CG3209 – CG3209, isoform D in Drosophila melanogaster

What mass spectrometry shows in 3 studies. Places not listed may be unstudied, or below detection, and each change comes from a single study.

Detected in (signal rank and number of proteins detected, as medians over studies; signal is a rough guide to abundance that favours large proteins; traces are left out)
- midgut; no. 320 of 1400 (1 study)
- male accessory gland; no. 940 of 1600 (1 study)
- whole body; no. 2100 of 3100 (1 study)